grd-3 (Ground-like domain-containing protein), Caenorhabditis elegans

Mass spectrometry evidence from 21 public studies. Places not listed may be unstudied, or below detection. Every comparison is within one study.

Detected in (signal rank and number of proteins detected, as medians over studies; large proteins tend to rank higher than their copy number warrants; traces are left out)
* dauer larva; #560 of 3100 (1 study)
* whole body; #930 of 5100 (5 studies, 420 to 1700)
* whole animal; #1400 of 4700 (4 studies, 1100 to 1800)
* young adult; #1700 of 5200 (2 studies, 1400 to 2000)
* gonad; #1300 of 2700 (1 study)
* whole organism; #1600 of 4100 (4 studies, 1100 to 2000)
* adult worm; #1300 of 1900 (1 study)
* larva; #1800 of 3300 (1 study)

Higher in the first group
* single whole adult Caenorhabditis elegans worms | adult day 5 vs adult day 1 | 3.3x (n=11)
* insoluble fraction of lysate from non-synchronized hsp-17 deletion Caenorhabditis elegans heated at 37 °C | added Sip1 vs no added chaperone | 3.3x (n=4)
* whole adult C. elegans worms | daf-2(e1370) vs wild type, both at day 15 of adulthood | 5.9x (n=4)

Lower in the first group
* single whole adult Caenorhabditis elegans worms | adult day 10 vs adult day 5 | 2.8x (n=10)
* whole daf-2(e1370) mutant Caenorhabditis elegans larvae | L3 larvae (exiting dauer) vs dauer larvae | 17x (n=3)
* soluble fraction of lysate from non-synchronized hsp-17 deletion Caenorhabditis elegans heated at 37 °C | added Sip1 vs no added chaperone | 2x (n=4)
* whole adult C. elegans worms | day 15 vs day 1 of adulthood, wild type | 4.9x (n=4)
* whole adult Caenorhabditis elegans worms fed E. coli HT115 | adult day 12 vs adult day 2, both control RNAi | 2x (n=5)

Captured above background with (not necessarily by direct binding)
* antiserum co-immunoprecipitations from lysate of mixed-stage Caenorhabditis elegans worms | Sip1 pull-down vs pre-immune serum control, at 20 °C | quantified only in Sip1 20 °C (n=3)
* antiserum co-immunoprecipitations from lysate of mixed-stage Caenorhabditis elegans worms | Hsp16.2 pull-down vs pre-immune serum control, at 20 °C | quantified only in Hsp16.2 20 °C (n=3)
* antiserum co-immunoprecipitations from lysate of mixed-stage Caenorhabditis elegans worms | Sip1 pull-down vs pre-immune serum control, at 37 °C | quantified only in Sip1 37 °C (n=3)
* antiserum co-immunoprecipitations from lysate of mixed-stage Caenorhabditis elegans worms | Hsp16.2 pull-down vs pre-immune serum control, at 37 °C | quantified only in Hsp16.2 37 °C (n=3)
* streptavidin pull-downs from whole-worm lysates of Caenorhabditis elegans | SUTU-7::TurboID pull-down vs rab-3 promoter TurboID control pull-down | 19x (n=3)
* anti-GFP immunoprecipitates from Caenorhabditis elegans animals | ENDU-2::EGFP pull-down vs control pull-down | quantified only in ENDU-2 IP (n=2)

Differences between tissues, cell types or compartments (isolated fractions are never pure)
* Caenorhabditis elegans | gonad vs intestine, single-worm tissue | 6.1x lower (n=6)